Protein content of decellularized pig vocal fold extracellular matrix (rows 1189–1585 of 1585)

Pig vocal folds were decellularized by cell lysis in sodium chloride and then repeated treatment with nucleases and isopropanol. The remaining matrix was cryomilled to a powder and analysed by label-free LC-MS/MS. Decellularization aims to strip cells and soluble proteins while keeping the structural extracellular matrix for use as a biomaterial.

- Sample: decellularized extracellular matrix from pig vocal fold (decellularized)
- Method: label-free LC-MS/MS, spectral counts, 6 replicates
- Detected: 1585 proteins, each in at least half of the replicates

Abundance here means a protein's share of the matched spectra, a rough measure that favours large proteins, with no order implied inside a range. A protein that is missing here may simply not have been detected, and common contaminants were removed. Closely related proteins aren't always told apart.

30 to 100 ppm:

| id | description |
| --- | --- |
| A0A480HYZ5 | Myosin-11 |
| A0A480HZK3 | Fibulin-1 |
| A0A480KFC3 | ATP-dependent 6-phosphofructokinase |
| A0A480MFS6 | Pre-mRNA-processing factor 19 |
| A0A480N6A0 | Large ribosomal subunit protein P2 |
| A0A480TU09 | Protein NipSnap homolog 3A isoform 1 |
| A0A480ZU66 | Acyl-CoA synthetase short-chain family member 3, mitochondrial |
| A0A481BEI0 | Sarcoplasmic reticulum histidine-rich calcium-binding protein |
| A0A4X1TQ32 | L1 transposable element RRM domain-containing protein |
| A0A4X1U2N8 | Coronin |
| A0A4X1UPE2 | J domain-containing protein |
| A0A4X1W9W8 | Aldo-keto reductase family 1 member A1 |
| A0A8D0IAU2 | Prolyl 4-hydroxylase subunit alpha-1 |
| A0A8D0JT82 | Large ribosomal subunit protein eL33 |
| A0A8D0JTS2 | Glutathione peroxidase |
| A0A8D0MUK9 | HID1 protein |
| A0A8D0NNQ3 | High mobility group protein B1 |
| A0A8D0NQ88 | Sorbin and SH3 domain-containing protein 2 |
| A0A8D0NQU5 | Lamina-associated polypeptide 2 |
| A0A8D0Q481 | alcohol dehydrogenase |
| A0A8D0QMP6 | Collagen IV NC1 domain-containing protein |
| A0A8D0TPB7 | Fibrillin-1 |
| A0A8D0V0K9 | 14-3-3 protein epsilon |
| A0A8D0X5B5 | Actin-related protein 2/3 complex subunit 5 |
| A0A8D0ZIS6 | sn-1-specific diacylglycerol lipase ABHD11 |
| A0A8D1CQZ1 | Golgi resident protein GCP60 |
| A0A8D1FF93 | Ankyrin-1 |
| A0A8D1FX28 | Keratin, type II cytoskeletal 8 |
| A0A8D1GN29 | Methyltransferase type 11 domain-containing protein |
| A0A8D1GZ75 | Myomesin 1 |
| A0A8D1IJ02 | Cytochrome P450 |
| A0A8D1IJN6 | Serine protease HTRA2, mitochondrial |
| A0A8D1KB39 | Phosphorylase b kinase regulatory subunit |
| A0A8D1M8H8 | 3-hydroxyisobutyryl-CoA hydrolase |
| A0A8D1QHQ9 | Mitochondrial import receptor subunit TOM22 homolog |
| A0A8D1QPV4 | [histone H3]-lysine(4) N-trimethyltransferase |
| A0A8D1VTJ1 | Adenylosuccinate lyase |
| A0A8D1ZAQ0 | Metadherin |
| A0A8D2BMB6 | Tubulin beta chain |
| A0AA82WPI2 | Tropomyosin alpha-4 chain |
| ABI1 | Abl interactor 1 |
| ACSS2 | Propionate--CoA ligase |
| ACTR1B | Beta-centractin |
| AGK | Acylglycerol kinase, mitochondrial |
| AHSA1 | Activator of 90 kDa heat shock protein ATPase homolog 1 |
| AK4 | Adenylate kinase 4 |
| ALDH16A1 | Aldehyde dehydrogenase 16 family member A1 |
| ALDH1B1 | Aldehyde dehydrogenase 1A1 |
| AMPD1 | AMP deaminase |
| ANK3 | Ankyrin 3 |
| ANP32A | Acidic leucine-rich nuclear phosphoprotein 32 family member |
| API5 | Apoptosis inhibitor 5 |
| APOF | Apolipoprotein F |
| ARFGAP3 | ADP-ribosylation factor GTPase-activating protein 3 |
| ATL3 | Atlastin GTPase 3 |
| ATP1B3 | Sodium/potassium-transporting ATPase subunit beta |
| ATP6V1C1 | V-type proton ATPase subunit C |
| BABAM2 | BRISC and BRCA1-A complex member 2 |
| BPHL | Biphenyl hydrolase like |
| BZW2 | eIF5-mimic protein 1 |
| C4BPA | Complement component 4 binding protein alpha |
| CAB39 | Calcium binding protein 39 |
| CAD | Multifunctional protein CAD |
| CAND1 | Cullin associated and neddylation dissociated 1 |
| CAPZA1 | F-actin-capping protein subunit alpha-1 |
| CAPZB | F-actin-capping protein subunit beta |
| CD2AP | SH3 domain-containing kinase-binding protein 1 |
| CD63 | CD63 antigen |
| CDC37 | Hsp90 co-chaperone Cdc37 |
| CGREF1 | Cell growth regulator with EF hand domain protein 1 |
| CHAD | Chondroadherin |
| CHID1 | Chitinase domain-containing protein 1 |
| CHMP4B | Charged multivesicular body protein 4B |
| CLEC3B | C-type lectin domain family 3 member B |
| CNN3 | Calponin |
| CNP | 2',3'-cyclic-nucleotide 3'-phosphodiesterase |
| COL2A1 | Collagen type II alpha 1 chain |
| COL5A1 | Collagen type V alpha 1 chain |
| COMMD3 | COMM domain-containing protein 3 |
| CORO1B | Coronin |
| CP | Ceruloplasmin |
| CRELD2 | protein disulfide-isomerase |
| CRNN | Cornulin |
| CSRP1 | Cysteine and glycine-rich protein 1 |
| CST3 | Cystatin C |
| CYFIP1 | Cytoplasmic FMR1-interacting protein |
| CZIB | CXXC motif containing zinc binding protein |
| D2HGDH | D-2-hydroxyglutarate dehydrogenase, mitochondrial |
| DDAH2 | DDAH family member 2, ADMA-independent |
| DHRS4 | Dehydrogenase/reductase SDR family member 4 |
| DHRS7B | Dehydrogenase/reductase SDR family member 7B |
| DHX15 | ATP-dependent RNA helicase DHX15 |
| DNAJB6 | DnaJ heat shock protein family (Hsp40) member B6 |
| DNAJC10 | DnaJ homolog subfamily C member 10 |
| DNPEP | Aspartyl aminopeptidase |
| DOP1B | DOP1 leucine zipper like protein B |
| DST | Dystonin |
| DSTN | Destrin |
| DTNA | Dystrobrevin alpha |
| DUSP3 | Dual specificity protein phosphatase 3 |
| DYNC1I2 | Cytoplasmic dynein 1 intermediate chain 2 |
| ECH1 | Delta(3,5)-Delta(2,4)-dienoyl-CoA isomerase, mitochondrial |
| EFTUD2 | 116 kDa U5 small nuclear ribonucleoprotein component |
| EIF3C | Eukaryotic translation initiation factor 3 subunit C |
| EMC2 | ER membrane protein complex subunit 2 |
| ENPP3 | Ectonucleotide pyrophosphatase/phosphodiesterase family member 3 |
| ENTPD1 | Ectonucleoside triphosphate diphosphohydrolase 1 |
| F2 | Prothrombin |
| FARP1 | FERM, ARHGEF and pleckstrin domain-containing protein 1 |
| FECH | Ferrochelatase |
| FERMT3 | FERM domain containing kindlin 3 |
| G6PD | Glucose-6-phosphate 1-dehydrogenase |
| GALK1 | Galactokinase |
| GAPDHS | Glyceraldehyde-3-phosphate dehydrogenase |
| GARS1 | Glycine--tRNA ligase |
| GCDH | Glutaryl-CoA dehydrogenase, mitochondrial |
| GFUS | GDP-L-fucose synthase |
| GLG1 | Golgi apparatus protein 1 |
| GNA13 | G protein subunit alpha 13 |
| GNB4 | G protein subunit beta 4 |
| GOLGA7B | Golgin A7 family member B |
| GOLGB1 | Golgin B1 |
| GPX4 | Phospholipid hydroperoxide glutathione peroxidase |
| GTF2I | General transcription factor II-I |
| HARS1 | Histidine--tRNA ligase, cytoplasmic |
| HAUS6 | HAUS augmin like complex subunit 6 |
| HK2 | Hexokinase-2 |
| HKDC1 | Hexokinase-2 |
| HNMT | Histamine N-methyltransferase |
| HNRNPDL | Heterogeneous nuclear ribonucleoprotein D-like |
| ILK | Scaffold protein ILK |
| ITGAV | Integrin alpha-V |
| JPH1 | Junctophilin |
| KARS1 | Lysine--tRNA ligase |
| KHDRBS1 | KH domain-containing, RNA-binding, signal transduction-associated protein 1 |
| KLHL40 | Kelch like family member 40 |
| LAMP1 | Lysosome-associated membrane glycoprotein 1 |
| LAMP2 | Lysosome-associated membrane glycoprotein 2 |
| LAMTOR3 | Ragulator complex protein LAMTOR3 |
| LARP1 | La ribonucleoprotein 1, translational regulator |
| LETM1 | Mitochondrial proton/calcium exchanger protein |
| LMAN1L | Lectin, mannose binding 1 like |
| LNPEP | Leucyl-cystinyl aminopeptidase |
| LOC100739611 | Proteoglycan 3 |
| LPO | Lactoperoxidase |
| LRBA | Lipopolysaccharide-responsive and beige-like anchor protein |
| LRP1 | Prolow-density lipoprotein receptor-related protein 1 |
| LRRC47 | Leucine-rich repeat-containing protein 47 |
| LYPLA1 | Acyl-protein thioesterase 1 |
| MANF | Mesencephalic astrocyte derived neurotrophic factor |
| MAPRE2 | Microtubule-associated protein RP/EB family member 2 |
| MAT2A | S-adenosylmethionine synthase |
| MCCC1 | Methylcrotonyl-CoA carboxylase subunit 1 |
| MCCC2 | Methylcrotonoyl-CoA carboxylase beta chain, mitochondrial |
| MFAP5 | Microfibril associated protein 5 |
| MIA2 | Melanoma inhibitory activity protein 2 |
| MLIP | Muscular LMNA interacting protein |
| MYH10 | Myosin-10 |
| MYO6 | Unconventional myosin-VI |
| MYPN | Myopalladin |
| NCEH1 | Neutral cholesterol ester hydrolase 1 |
| NOP58 | Nucleolar protein 58 |
| NQO1 | NAD(P)H dehydrogenase [quinone] 1 |
| OLFML3 | Olfactomedin like 3 |
| OXSR1 | Serine/threonine-protein kinase OSR1 |
| PADI2 | Peptidyl arginine deiminase 2 |
| PCNA | DNA sliding clamp PCNA |
| PDLIM1 | PDZ and LIM domain 1 |
| PLGRKT | Plasminogen receptor with a C-terminal lysine |
| PLPBP | Pyridoxal phosphate homeostasis protein |
| PPA2 | inorganic diphosphatase |
| PPIC | Peptidyl-prolyl cis-trans isomerase |
| PPID | Peptidyl-prolyl cis-trans isomerase D |
| PPP1CB | Serine/threonine-protein phosphatase PP1-beta catalytic subunit |
| PRPH | Peripherin |
| PSMB2 | Proteasome subunit beta |
| PSMD14 | 26S proteasome non-ATPase regulatory subunit 14 |
| PTGIS | Prostacyclin synthase |
| PURB | Purine rich element binding protein B |
| RAB18 | Ras-related protein Rab-18 |
| RAB5A | Ras-related protein Rab-5A |
| RAD23A | UV excision repair protein RAD23 |
| RALY | RALY heteroous nuclear ribonucleoprotein |
| RAP2A | Ras-related protein Rap-2a |
| RBM4B | RNA-binding protein 4B |
| RETSAT | All-trans-retinol 13,14-reductase |
| RHOG | Rho-related GTP-binding protein RhoG |
| RIDA | 2-iminobutanoate/2-iminopropanoate deaminase |
| RNPEP | Aminopeptidase B |
| RPL32 | Large ribosomal subunit protein eL32 |
| RPS23 | Small ribosomal subunit protein uS12 |
| RPS27L | 40S ribosomal protein S27 |
| RPS28 | Small ribosomal subunit protein eS28 |
| RPS6KA3 | non-specific serine/threonine protein kinase |
| RRAS | RAS related |
| S100A4 | Protein S100 |
| SAE1 | SUMO-activating enzyme subunit 1 |
| SAMHD1 | Deoxynucleoside triphosphate triphosphohydrolase SAMHD1 |
| SEC61G | Protein transport protein Sec61 subunit gamma |
| SERPINA1 | Alpha-1-antitrypsin |
| SERPINF2 | Serpin family F member 2 |
| SGCG | Gamma-sarcoglycan |
| SH3GLB1 | Endophilin-B1 |
| SH3GLB2 | SH3 domain containing GRB2 like, endophilin B2 |
| SLC3A2 | Solute carrier family 3 member 2 |
| SNRPD3 | Small nuclear ribonucleoprotein Sm D3 |
| SNTB1 | Beta-1-syntrophin |
| SNX2 | Sorting nexin-2 |
| SNX6 | Sorting nexin |
| STAT3 | Signal transducer and activator of transcription 3 |
| STIP1 | Stress-induced-phosphoprotein 1 |
| STT3A | Dolichyl-diphosphooligosaccharide--protein glycosyltransferase subunit STT3A |
| SUN1 | SUN domain-containing protein |
| SURF4 | Surfeit locus protein 4 |
| SYNE2 | Nesprin-2 |
| SYPL2 | Synaptophysin like 2 |
| TACSTD2 | Tumor-associated calcium signal transducer 2 |
| TARDBP | TAR DNA-binding protein 43 |
| TBCD | Tubulin-specific chaperone D |
| TESC | Calcineurin B homologous protein 3 |
| TFAM | Transcription factor A, mitochondrial |
| TFG | Trafficking from ER to golgi regulator |
| THBS4 | Thrombospondin-4 |
| TMED2 | Transmembrane p24 trafficking protein 2 |
| TMX4 | Thioredoxin related transmembrane protein 4 |
| TNPO1 | Transportin-1 |
| TPPP3 | Tubulin polymerization-promoting protein family member 3 |
| TRDN | Triadin |
| TRIM29 | Tripartite motif-containing protein 29 |
| TRIP10 | Thyroid hormone receptor interactor 10 |
| TSFM | Elongation factor Ts, mitochondrial |
| TTLL12 | Tubulin tyrosine ligase like 12 |
| TTR | Transthyretin |
| TWF2 | Twinfilin actin binding protein 2 |
| UBXN6 | UBX domain-containing protein 6 |
| USP14 | Ubiquitin carboxyl-terminal hydrolase |
| VPS29 | Vacuolar protein sorting-associated protein 29 |

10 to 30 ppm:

| gene or accession | protein name |
| --- | --- |
| A0A480F641 | Cysteine-rich protein 1 |
| A0A480HJ99 | Src substrate cortactin |
| A0A480LR40 | Tricarboxylate transport protein, mitochondrial |
| A0A480VHC2 | Large ribosomal subunit protein eL43 |
| A0A480WHH3 | Conserved oligomeric Golgi complex subunit 3 |
| A0A480WYE0 | IgG heavy chain |
| A0A480XKS7 | N-fatty-acyl-amino acid synthase/hydrolase PM20D1 |
| A0A481AWR3 | Sorbin and SH3 domain-containing protein 1 isoform X1 |
| A0A4X1UPP9 | Oxygen-dependent coproporphyrinogen-III oxidase, mitochondrial |
| A0A5G2QSM2 | Cytochrome P450 family 2 subfamily B member 6A |
| A0A5G2R1F2 | Ig-like domain-containing protein |
| A0A8D0KAE9 | Dual specificity mitogen-activated protein kinase kinase 1 |
| A0A8D0LSL1 | Coatomer subunit gamma |
| A0A8D0MX29 | ubiquitinyl hydrolase 1 |
| A0A8D0P0F8 | Olfactomedin-like domain-containing protein |
| A0A8D0SU51 | Integrin beta |
| A0A8D0SVC8 | Ran-specific GTPase-activating protein |
| A0A8D0XHB9 | Voltage-dependent L-type calcium channel subunit beta-1 |
| A0A8D1BXZ7 | p125 |
| A0A8D1C2U1 | Very-long-chain enoyl-CoA reductase |
| A0A8D1J706 | Tubulin--tyrosine ligase-like protein 10 |
| A0A8D1JFD8 | Serine/threonine-protein phosphatase |
| A0A8D1L2T6 | Protein disulfide-isomerase |
| A0A8D1NIQ3 | Small nuclear ribonucleoprotein D2 polypeptide |
| A0A8D1REL7 | Serrate RNA effector molecule homolog |
| A0A8D1RVL5 | LIM and senescent cell antigen-like-containing domain protein |
| A0A8D1SF70 | Actin-related protein 2 |
| A0A8D1T2I2 | Serine and arginine rich splicing factor 6 |
| ACOT9 | Acyl-CoA thioesterase 9 |
| AEBP1 | Adipocyte enhancer-binding protein 1 |
| ALDH18A1 | Delta-1-pyrroline-5-carboxylate synthase |
| ANP32E | Acidic leucine-rich nuclear phosphoprotein 32 family member |
| AP2S1 | AP-2 complex subunit sigma |
| AP3B1 | AP-3 complex subunit beta |
| APOO | MICOS complex subunit |
| APRT | adenine phosphoribosyltransferase |
| ARFIP1 | ARF interacting protein 1 |
| ATL2 | Atlastin GTPase 2 |
| ATP2B1 | Plasma membrane calcium-transporting ATPase 1 |
| ATP6V0D1 | V-type proton ATPase subunit d 1 |
| BCKDHB | 2-oxoisovalerate dehydrogenase subunit beta, mitochondrial |
| CA2 | Carbonic anhydrase |
| CA8 | Carbonic anhydrase-related protein |
| CAP1 | Adenylyl cyclase-associated protein 1 |
| CAP2 | Adenylyl cyclase-associated protein |
| CARHSP1 | Calcium regulated heat stable protein 1 |
| CAV2 | Caveolin-2 |
| CAV3 | Caveolin-3 |
| CDH1 | Cadherin-1 |
| CENPV | Centromere protein V |
| CLIC2 | Chloride intracellular channel protein |
| CLINT1 | Clathrin interactor 1 |
| CNOT1 | CCR4-NOT transcription complex subunit 1 |
| COL4A5 | Collagen type IV alpha 5 chain |
| COQ3 | Ubiquinone biosynthesis O-methyltransferase, mitochondrial |
| COX7A2L | Cytochrome c oxidase subunit 7A2-like, mitochondrial |
| CPM | Carboxypeptidase M |
| CRTAP | Cartilage-associated protein |
| CSNK2A1 | Casein kinase II subunit alpha |
| DBI | Acyl-CoA-binding protein |
| DCTN3 | Dynactin subunit 3 |
| DCXR | L-xylulose reductase |
| DDX5 | Probable ATP-dependent RNA helicase DDX5 |
| DHFR | Dihydrofolate reductase |
| DNAJA1 | DnaJ homolog subfamily A member 1 |
| DRG1 | Developmentally-regulated GTP-binding protein 1 |
| ECHDC1 | Ethylmalonyl-CoA decarboxylase |
| EEA1 | Early endosome antigen 1 |
| EIF3D | Eukaryotic translation initiation factor 3 subunit D |
| EIF4A3 | Eukaryotic initiation factor 4A-III |
| ENO2 | phosphopyruvate hydratase |
| EPB41L1 | Protein 4.1 |
| EPS15L1 | Epidermal growth factor receptor substrate 15-like 1 |
| F5 | Coagulation factor V |
| FABP5 | Fatty acid binding protein 5 |
| FAM162A | Protein FAM162A |
| FAM98A | Family with sequence similarity 98 member A |
| FXR1 | RNA-binding protein FXR1 |
| GALM | Galactose mutarotase |
| GLA | Alpha-galactosidase |
| GLRX5 | Glutaredoxin-related protein 5, mitochondrial |
| GNAI3 | G protein subunit alpha i3 |
| GORASP2 | Golgi reassembly stacking protein 2 |
| HSPA12B | Heat shock protein family A (Hsp70) member 12B |
| HSPB8 | Heat shock protein family B (small) member 8 |
| KIF13A | Kinesin family member 13A |
| KNG1 | Thiol proteinase inhibitor |
| LIN7C | Protein lin-7 homolog |
| LOC100157285 | MICOS complex subunit |
| LOC100515118 | Polysaccharide biosynthesis domain containing 1 |
| LOC100523492 | Guanylate binding protein 1, interferon-inducible |
| LPP | Zyxin |
| LRRC1 | Leucine-rich repeat-containing protein 1 |
| LRRC17 | Leucine-rich repeat-containing protein 17 |
| LSS | Terpene cyclase/mutase family member |
| MAPK1 | Mitogen-activated protein kinase |
| MAPK12 | Mitogen-activated protein kinase |
| MAPK14 | Mitogen-activated protein kinase 14 |
| MCU | Calcium uniporter protein |
| MGST1 | Microsomal glutathione S-transferase 1 |
| MIF | Macrophage migration inhibitory factor |
| MYBPC1 | Myosin-binding protein C, slow-type |
| MYO1D | Unconventional myosin-Id |
| MYO1F | Myosin IF |
| NAE1 | NEDD8-activating enzyme E1 regulatory subunit |
| NAMPT | Nicotinamide phosphoribosyltransferase |
| NCLN | BOS complex subunit NCLN |
| NRAS | GTPase NRas |
| NSF | Vesicle-fusing ATPase |
| NSUN2 | tRNA (cytosine(34)-C(5))-methyltransferase |
| NUDCD2 | NudC domain-containing protein 2 |
| NUTF2 | Nuclear transport factor 2 |
| PCCA | Propionyl-CoA carboxylase alpha chain, mitochondrial |
| PICALM | Phosphatidylinositol-binding clathrin assembly protein |
| PIN1 | Peptidyl-prolyl cis-trans isomerase |
| PLCD1 | Phosphoinositide phospholipase C |
| PLG | Plasminogen |
| PLS3 | Plastin-3 |
| PPP1R12C | Protein phosphatase 1 regulatory subunit |
| PRMT5 | Protein arginine N-methyltransferase 5 |
| PSMA5 | Proteasome subunit alpha type |
| PSMD12 | 26S proteasome non-ATPase regulatory subunit 12 |
| PSMD6 | 26S proteasome non-ATPase regulatory subunit 6 |
| PTX3 | Pentraxin-related protein PTX3 |
| PXMP2 | Serine/threonine-protein phosphatase PGAM5, mitochondrial |
| RAB7A | Ras-related protein Rab-7a |
| RBM14 | RNA-binding protein 14 |
| RINT1 | RAD50-interacting protein 1 |
| RPL31 | Large ribosomal subunit protein eL31 |
| RUSC2 | AP-4 complex accessory subunit RUSC2 |
| SBDS | Ribosome maturation protein SBDS |
| SEPTIN10 | Septin 10 |
| SEPTIN11 | Septin 11 |
| SET | SET nuclear proto-onco |
| SF3A1 | Splicing factor 3A subunit 1 |
| SGTA | Small glutamine-rich tetratricopeptide repeat-containing protein alpha |
| SHTN1 | Shootin-1 |
| SKP1 | S-phase kinase-associated protein 1 |
| SMC3 | Structural maintenance of chromosomes protein |
| SNTB2 | Beta-2-syntrophin |
| SNU13 | NHP2-like protein 1 |
| SNX1 | Sorting nexin-1 |
| STX7 | Syntaxin-7 |
| SYNPO2 | Synaptopodin-2 |
| THYN1 | Thymocyte nuclear protein 1 |
| TJP1 | Zona occludens protein 1 |
| TM9SF2 | Transmembrane 9 superfamily member |
| TM9SF3 | Transmembrane 9 superfamily member |
| TMEM33 | Transmembrane protein 33 |
| TNC | Tenascin |
| TNMD | Tenomodulin |
| TOR1AIP1 | Torsin-1A-interacting protein 1 |
| TSN | Translin |
| TUBA8 | Tubulin alpha chain |
| TUBG1 | Tubulin gamma chain |
| UBE2K | Ubiquitin-conjugating enzyme E2 K |
| UBXN1 | UBX domain-containing protein 1 |
| UCHL5 | Ubiquitin carboxyl-terminal hydrolase isozyme L5 |
| UGP2 | UTP--glucose-1-phosphate uridylyltransferase |
| WASF2 | Wiskott-Aldrich syndrome protein family member |